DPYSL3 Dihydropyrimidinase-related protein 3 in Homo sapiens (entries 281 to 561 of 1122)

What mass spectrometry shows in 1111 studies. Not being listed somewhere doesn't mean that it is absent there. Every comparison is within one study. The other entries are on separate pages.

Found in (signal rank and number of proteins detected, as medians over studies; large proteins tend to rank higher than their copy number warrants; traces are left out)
• peripheral nerve | no. 130 of 450 (1 study)
• liver sinusoidal endothelial cells | no. 520 of 6800 (1 study)
• melanoma | no. 550 of 7300 (3 studies, 300 to 1200)
• olfactory neuroepithelial cells | no. 350 of 2900 (1 study)
• dermal fibroblasts | no. 470 of 5300 (10 studies, middle half 270 to 660)
• colon mucosa | no. 400 of 3700 (4 studies, 220 to 460)
• liver metastasis | no. 550 of 7000 (1 study)
• AGS cells | no. 480 of 5300 (3 studies, 460 to 880)
• metastatic tumor | no. 300 of 2100 (1 study)
• umbilical vein endothelial cells | no. 420 of 4100 (6 studies, 310 to 1100)
• neuroblastoma cells | no. 260 of 1600 (3 studies, 140 to 860)
• pancreatic neuroendocrine neoplasm | no. 560 of 7000 (1 study)
• melanoma tumor | no. 350 of 2700 (1 study)
• breast | no. 300 of 1900 (4 studies, 240 to 360)
• SEM cells | no. 620 of 8100 (1 study)
• prostate cancer organoids | no. 580 of 7100 (1 study)
• iPSC-derived podocytes | no. 400 of 3400 (1 study)
• aortic endothelial cells | no. 540 of 6100 (2 studies, 480 to 600)
• KURAMOCHI cells | no. 490 of 5100 (1 study)
• SaOS-2 cells | no. 510 of 5400 (2 studies, 460 to 560)
• fibroblasts | no. 530 of 5700 (6 studies, 130 to 1400)
• iPSC-derived myoblasts | no. 530 of 5700 (1 study)
• cartilage | no. 170 of 620 (1 study)
• SK-OV-3 cells | no. 460 of 4400 (4 studies, 340 to 720)
• colon | no. 460 of 4300 (9 studies, middle half 190 to 560)
• SK-N-BE(2) cells | no. 580 of 6600 (2 studies, 300 to 860)
• intervertebral disc | no. 270 of 1400 (1 study)
• valve interstitial cells | no. 630 of 7600 (1 study)
• HFF-1 cells (Homo sapiens with Human betaherpesvirus 5) | no. 510 of 5100 (1 study)
• skin tumor | no. 580 of 6500 (1 study)
• pancreatic cancer cells | no. 570 of 6300 (1 study)
• OCI-AML5 cells | no. 560 of 5900 (1 study)
• endothelial colony forming cells | no. 670 of 8300 (1 study)
• RCC4 cells | no. 590 of 6300 (1 study)
• DU145 cells | no. 580 of 6200 (2 studies, 380 to 790)
• SW1710 cells | no. 370 of 2500 (1 study)
• bone marrow mesenchymal progenitor cells | no. 440 of 3500 (1 study)
• Purkinje cells | no. 440 of 3400 (1 study)
• skin | no. 370 of 2400 (12 studies, middle half 280 to 480)
• mature scar | no. 280 of 1400 (1 study)
• HPNE cells | no. 550 of 4900 (1 study)
• exocrine pancreas parenchyma | no. 390 of 2500 (1 study)
• SKM-1 cells | no. 620 of 6000 (1 study)
• thyroid | no. 350 of 1900 (2 studies, 220 to 480)
• U2OS cells | no. 620 of 5900 (16 studies, middle half 480 to 930)
• osteosarcoma cells | no. 680 of 7100 (1 study)
• AC16 cells (Homo sapiens with Severe acute respiratory syndrome coronavirus 2) | no. 540 of 4400 (1 study)
• left ventricle | no. 610 of 5600 (4 studies, 420 to 1200)
• outer annulus fibrosus | no. 320 of 1500 (1 study)
• lymph node | no. 370 of 2000 (1 study)
• C-28/I2 cells | no. 510 of 3800 (1 study)
• oral squamous cell carcinoma tissue | no. 340 of 1700 (1 study)
• HFF-1 cells (Homo sapiens with Monkeypox virus) | no. 460 of 3000 (1 study)
• follicular fluid | no. 260 of 980 (1 study)
• nasal mucosa | no. 420 of 2400 (2 studies, 200 to 630)
• skeletal muscle | no. 390 of 2100 (17 studies, middle half 320 to 500)
• type 1 skeletal muscle fibers | no. 370 of 1900 (1 study)
• NLF cells | no. 510 of 3600 (1 study)
• AC16 cells | no. 710 of 6500 (2 studies, 600 to 810)
• CFPAC-1 cells | no. 410 of 2200 (2 studies, 400 to 420)
• iPSC-derived neural stem cells (Homo sapiens with Dengue virus) | no. 350 of 1500 (1 study)
• subcutaneous adipose tissue | no. 500 of 3100 (4 studies, 340 to 830)
• OCI cells | no. 480 of 2900 (1 study)
• ABC-1 cells | no. 520 of 3300 (1 study)
• intervertebral disc (Homo sapiens with Mycobacterium tuberculosis) | no. 340 of 1400 (1 study)
• soleus muscle | no. 630 of 4700 (2 studies, 410 to 850)
• SK-MEL-147 cells | no. 830 of 8000 (1 study)
• trigeminal ganglion | no. 440 of 2300 (1 study)
• MD55A3 cells | no. 820 of 7700 (1 study)
• 3D bone model | no. 550 of 3300 (1 study)
• endometrial stromal cells | no. 340 of 1300 (1 study)
• right atrial appendage | no. 600 of 3900 (1 study)
• tumor pericytes | no. 720 of 5600 (1 study)
• HMEC-1 cells | no. 560 of 3300 (1 study)
• outer foreskin | no. 240 of 600 (1 study)
• lung alveoli | no. 410 of 1700 (1 study)
• LN-229 cells | no. 530 of 2900 (1 study)
• dental pulp | no. 300 of 870 (1 study)
• HLE-B3 cells | no. 690 of 4600 (1 study)
• osteoblasts | no. 850 of 7100 (1 study)
• placenta barrier model | no. 850 of 7000 (1 study)
• RS4;11 cells | no. 780 of 5800 (1 study)
• mammary gland | no. 310 of 950 (1 study)
• dermal microvascular endothelial cells | no. 840 of 6700 (2 studies, 660 to 1000)
• peripheral blood leukocytes | no. 650 of 4100 (1 study)
• NCI-H660 cells | no. 1000 of 9500 (1 study)
• iPSC-derived neural stem cells | no. 400 of 1500 (1 study)
• honeycomb cyst airway | no. 620 of 3500 (1 study)
• meibomian gland carcinoma cells | no. 640 of 3800 (1 study)
• abdominal aorta | no. 260 of 600 (1 study)
• K029A cells | no. 860 of 6600 (1 study)
• sonicate fluid | no. 460 of 1900 (2 studies, 450 to 480)
• head and neck squamous cell carcinoma tumor | no. 1000 of 9200 (1 study)
• OKF6/TERT1 cells | no. 700 of 4100 (1 study)
• lymph node perfusate | no. 420 of 1500 (1 study)
• terminal ileum | no. 430 of 1500 (1 study)
• dermal interstitial fluid | no. 400 of 1300 (1 study)
• rectal cancer | no. 710 of 4000 (1 study)
• inner limiting membrane | no. 290 of 670 (1 study)
• pancreas | no. 670 of 3600 (6 studies, 430 to 4300)
• bladder cancer cell lines | no. 780 of 4900 (1 study)
• lung microvascular endothelial cells | no. 770 of 4600 (1 study)
• PC-3 cells | no. 870 of 5800 (8 studies, middle half 810 to 1100)
• pancreatic duct-like organoids | no. 750 of 4200 (1 study)
• pancreatic stellate cells | no. 590 of 2600 (2 studies, 390 to 790)
• inner foreskin | no. 280 of 580 (1 study)
• HMC3 cells | no. 1000 of 8200 (1 study)
• breast milk | no. 250 of 460 (1 study)
• SW480 cells | no. 970 of 6900 (7 studies, 390 to 3600)
• distal colon | no. 470 of 1600 (1 study)
• ileum | no. 700 of 3500 (1 study)
• SK-MEL-2 cells | no. 960 of 6600 (1 study)
• JJN-3 cells | no. 1100 of 8400 (1 study)
• pancreatic β-like cell spheroids | no. 580 of 2400 (1 study)
• heart | no. 710 of 3500 (4 studies, 230 to 890)
• proximal colon | no. 470 of 1600 (1 study)
• T24 cells | no. 660 of 3000 (3 studies, 520 to 1200)
• SW620 cells | no. 860 of 5000 (6 studies, 360 to 1200)
• MRC-5 cells (Homo sapiens with Simian adenovirus Y25 with Severe acute respiratory syndrome coronavirus 2) | no. 940 of 5900 (1 study)
• alveoli | no. 460 of 1400 (1 study)
• skull | no. 800 of 4200 (2 studies, 550 to 1100)
• H1299 cells | no. 1100 of 7300 (3 studies, 790 to 4200)
• mesangial cells | no. 1000 of 6800 (1 study)
• MelJuSo cells | no. 880 of 5000 (2 studies, 690 to 1100)
• NBL-S cells | no. 780 of 3900 (1 study)
• iPSC-derived neural stem cells (Homo sapiens with Zika virus) | no. 480 of 1500 (1 study)
• ARPE-19 cells | no. 1000 of 6600 (2 studies, 320 to 1700)
• teratoma | no. 730 of 3400 (1 study)
• esophagus | no. 860 of 4600 (4 studies, 630 to 1000)
• bile duct | no. 670 of 2800 (2 studies, 340 to 1000)
• WI-38 cells | no. 640 of 2500 (1 study)
• HT-1080 cells | no. 910 of 5000 (5 studies, 810 to 930)
• skeletal muscle fibers | no. 600 of 2200 (7 studies, 290 to 1100)
• LNCaP-abl cells | no. 560 of 1900 (1 study)
• 22Rv1 cells | no. 920 of 5100 (8 studies, middle half 730 to 1600)
• heart left ventricle | no. 960 of 5500 (3 studies, 630 to 1100)
• Burkitt lymphoma tumor | no. 910 of 4900 (1 study)
• urothelial cells | no. 1100 of 7500 (1 study)
• SNU-475 cells | no. 420 of 1000 (1 study)
• lymphoma cell lines | no. 1300 of 9100 (1 study)
• colorectal cancer organoids | no. 1100 of 6300 (2 studies, 980 to 1100)
• U-87 MG cells | no. 980 of 5200 (4 studies, 530 to 1700)
• A375 cells | no. 1000 of 5800 (13 studies, middle half 680 to 1500)
• H441 cells | no. 1200 of 7700 (2 studies, 1000 to 1400)
• PC-3 and PC-3M cells | no. 700 of 2600 (1 study)
• B-ALL cells | no. 590 of 1800 (1 study)
• diffuse intrinsic pontine glioma cells | no. 700 of 2600 (1 study)
• nucleus pulposus | no. 400 of 830 (1 study)
• circulating osteoprogenitor cells | no. 740 of 2900 (1 study)
• intracranial artery | no. 280 of 420 (1 study)
• monocyte-derived macrophages | no. 1100 of 5800 (4 studies, 370 to 2100)
• SK-N-BE(2) cells (Homo sapiens with Human alphaherpesvirus 3) | no. 1100 of 5600 (1 study)
• A2780 cells | no. 1200 of 7600 (2 studies, 1100 to 1300)
• HPAC cells | no. 700 of 2400 (3 studies, 200 to 1100)
• HFFF2 cells (Homo sapiens with Human betaherpesvirus 5) | no. 1200 of 6800 (1 study)
• LN-18 cells | no. 690 of 2300 (1 study)
• JHOC-5 cells | no. 1200 of 6900 (2 studies, 720 to 1700)
• LP-1 cells | no. 1300 of 8100 (1 study)
• 143B cells | no. 980 of 4500 (1 study)
• urothelial cells (Homo sapiens with BK polyomavirus) | no. 1300 of 7500 (1 study)
• fibroblasts (Homo sapiens with Human betaherpesvirus 5) | no. 1200 of 6900 (1 study)
• mobilized peripheral blood CD34+ cells | no. 1300 of 8300 (1 study)
• 92-1 cells | no. 800 of 2900 (1 study)
• A1847 cells | no. 980 of 4400 (1 study)
• arterial media | no. 380 of 670 (1 study)
• dermal lymphatic endothelial cells | no. 1000 of 4600 (1 study)
• MKN cells | no. 710 of 2200 (1 study)
• liver | no. 1000 of 4800 (16 studies, middle half 450 to 1500)
• transplanted colon organoids | no. 1000 of 4700 (1 study)
• hCMEC/D3 cells | no. 1100 of 5500 (2 studies, 800 to 1500)
• HEK293 cells | no. 1100 of 5500 (43 studies, middle half 860 to 1500)
• HEK293A cells | no. 1000 of 4400 (1 study)
• tumor interstitial fluid | no. 570 of 1400 (2 studies, 130 to 1000)
• Hep3B2.1-7 cells | no. 1300 of 6600 (1 study)
• Ewing sarcoma xenograft tumors (Homo sapiens with Mus musculus) | no. 1200 of 5600 (1 study)
• bronchial epithelial cells (Homo sapiens with Severe acute respiratory syndrome-related coronavirus) | no. 1200 of 5400 (1 study)
• iPSC-derived retinal pigment epithelium | no. 1400 of 7600 (1 study)
• bronchial epithelial cells (Homo sapiens with Severe acute respiratory syndrome coronavirus 2) | no. 1100 of 5400 (1 study)
• HT-29 cells | no. 1500 of 9100 (3 studies, 1100 to 2500)
• QBI-293 cells | no. 1300 of 7000 (1 study)
• brown adipocytes | no. 870 of 3100 (1 study)
• retinal pigment epithelium | no. 1300 of 7100 (1 study)
• AsPC-1 cells | no. 790 of 2500 (1 study)
• Flp-In 293 cells | no. 1400 of 7700 (1 study)
• A549 cells | no. 1300 of 6200 (21 studies, middle half 1100 to 2000)
• T-REx-293 cells | no. 1400 of 7100 (2 studies, 840 to 1900)
• HEK293 Flp-In cells | no. 1500 of 8400 (1 study)
• intestine | no. 800 of 2400 (2 studies, 450 to 1100)
• kidney tubulointerstitium | no. 1400 of 6800 (1 study)
• ES-2 cells | no. 1200 of 4800 (1 study)
• interventricular septum | no. 1200 of 5400 (1 study)
• BLM cells | no. 1500 of 7700 (1 study)
• OCI-AML3 cells | no. 1300 of 6000 (1 study)
• HCC38 cells | no. 520 of 960 (1 study)
• type 2 skeletal muscle fibers | no. 740 of 1900 (1 study)
• adrenal gland | no. 1400 of 6900 (2 studies, 1100 to 1800)
• liver spheroids | no. 1300 of 5900 (1 study)
• IMR-32 cells | no. 970 of 3200 (1 study)
• small airway | no. 890 of 2600 (1 study)
• sperm | no. 1100 of 4000 (5 studies, 960 to 2900)
• iPSC-derived cardioids | no. 1200 of 4600 (1 study)
• myoblasts (Homo sapiens with Zika virus) | no. 1000 of 3300 (1 study)
• MDA-MB-436 cells | no. 730 of 1600 (1 study)
• pancreatic islets | no. 1300 of 5200 (2 studies, 650 to 2000)
• IMR-90 cells | no. 1600 of 7500 (1 study)
• glioblastoma stem cells | no. 1000 of 2900 (2 studies, 410 to 1600)
• inner annulus fibrosus | no. 580 of 970 (1 study)
• adrenal medulla | no. 920 of 2400 (1 study)
• HCCLM3 cells | no. 1400 of 5800 (1 study)
• Flp-In T-REx 293 cells | no. 1700 of 8300 (1 study)
• left ventricle myocardium | no. 980 of 2700 (2 studies, 960 to 1000)
• A673 cells | no. 1400 of 5900 (2 studies, 1200 to 1700)
• amniotic fluid cells | no. 980 of 2700 (1 study)
• LUHMES cells | no. 1300 of 4700 (2 studies, 840 to 1800)
• Calu-3 cells (Homo sapiens with Severe acute respiratory syndrome coronavirus 2) | no. 1600 of 7400 (4 studies, 1200 to 2400)
• SW480 and SW620 cells | no. 1200 of 3700 (1 study)
• HFF cells infected with parasites (Toxoplasma gondii with Homo sapiens) | no. 1200 of 4000 (1 study)
• MCF10A cells | no. 1400 of 5300 (6 studies, 860 to 2000)
• placental villi (Homo sapiens with Zika virus) | no. 1100 of 3200 (1 study)
• skull bone marrow | no. 1300 of 4300 (1 study)
• NCI-H2030 cells | no. 1400 of 5000 (1 study)
• adipose-derived stem cells | no. 1100 of 3100 (1 study)
• THP-1 macrophages | no. 1300 of 4400 (4 studies, 290 to 2800)
• ME-1 cells | no. 1500 of 5800 (1 study)
• HEK293T cells (Homo sapiens with Human immunodeficiency virus 1) | no. 550 of 800 (1 study)
• colorectal adenoma | no. 1400 of 5200 (2 studies, 1200 to 1600)
• jejunal mucosa | no. 1600 of 6400 (1 study)
• placental villi | no. 1100 of 3200 (1 study)
• right ventricle myocardium | no. 1000 of 2600 (1 study)
• ascending colon | no. 940 of 2300 (1 study)
• OCI-AML2 cells | no. 1500 of 6100 (1 study)
• epidermis of skin equivalent | no. 1200 of 3700 (1 study)
• MV4-11 cells | no. 1800 of 7700 (2 studies, 1400 to 2100)
• DLD-1 cells | no. 1200 of 3800 (9 studies, middle half 1100 to 1700)
• placenta | no. 900 of 2000 (2 studies, 790 to 1000)
• Huh7 cells | no. 1800 of 7600 (7 studies, 320 to 3300)
• MOLM-13 cells | no. 1800 of 7600 (2 studies, 1200 to 2400)
• skeletal muscle myotubes | no. 1200 of 3400 (2 studies, 1100 to 1200)
• WM-266-4 cells | no. 1000 of 2500 (1 study)
• giant cell tumor of bone cells | no. 1700 of 7000 (1 study)
• kidney organoids | no. 1300 of 3800 (2 studies, 930 to 1600)
• cerebrospinal fluid | no. 660 of 1000 (1 study)
• cancer cell lines | no. 1700 of 6600 (1 study)
• bronchial epithelial cells | no. 1300 of 3700 (3 studies, 1100 to 2500)
• myocardium | no. 1100 of 2800 (1 study)
• myotubes | no. 1200 of 3500 (2 studies, 1200 to 1300)
• A549-ACE2 cells (Homo sapiens with Severe acute respiratory syndrome-related coronavirus) | no. 1500 of 4800 (1 study)
• lung airway cells | no. 820 of 1500 (1 study)
• WM239A cells | no. 1800 of 7200 (1 study)
• SCC13 cells | no. 1400 of 4400 (1 study)
• Huh7 cells (Homo sapiens with Severe acute respiratory syndrome coronavirus 2) | no. 1700 of 5900 (2 studies, 79 to 3200)
• OECM-1 cells | no. 1800 of 6700 (1 study)
• KYSE-270 cells | no. 2000 of 8300 (1 study)
• myoblasts | no. 1100 of 2700 (2 studies, 990 to 1300)
• HaCaT cells | no. 1700 of 5800 (5 studies, 980 to 2100)
• iPSC-derived macrophages | no. 1300 of 3700 (3 studies, 920 to 1500)
• MNT-1 cells | no. 1700 of 5800 (2 studies, 1500 to 1800)
• RPMI 8226 cells | no. 1500 of 4900 (1 study)
• A549-ACE2 cells | no. 1400 of 4300 (1 study)
• kidney cortex | no. 1200 of 3100 (3 studies, 500 to 2000)
• CD34+ hematopoietic stem/progenitor cells | no. 1900 of 7000 (1 study)
• VCaP cells | no. 1800 of 6300 (2 studies, 1500 to 2100)
• duodenum | no. 870 of 1500 (1 study)
• EOL-1 cells | no. 1700 of 5900 (1 study)
• NCI-H23 cells | no. 1800 of 6100 (2 studies, 1500 to 2000)
• CA1 region of hippocampus | no. 1600 of 5300 (1 study)
• proximal tubular epithelial cells | no. 1800 of 6400 (1 study)
• DKFZ-BT40 cells | no. 1700 of 5600 (1 study)
• OMM2.5 cells | no. 1300 of 3400 (1 study)
• HD-MB03 cells | no. 1500 of 4300 (2 studies, 1100 to 1900)
• 293T cells | no. 2000 of 7600 (1 study)
• HK-2 cells (Homo sapiens with Severe acute respiratory syndrome coronavirus 2) | no. 1500 of 4300 (1 study)
• gastric tumor tissue | no. 900 of 1500 (1 study)
• BEAS-2B cells | no. 1700 of 5100 (2 studies, 1600 to 1700)
• OVCAR-8 cells | no. 1500 of 4100 (2 studies, 1400 to 1600)
• Calu-3 cells | no. 2000 of 7400 (2 studies, 1700 to 2400)
• gingiva | no. 880 of 1400 (1 study)
• HCT-15 cells | no. 1800 of 5900 (2 studies, 670 to 2900)
• HCT116 cells | no. 1800 of 5900 (24 studies, middle half 1500 to 2300)
• thrombus | no. 1100 of 2300 (1 study)
• PL-21 cells | no. 1800 of 5700 (1 study)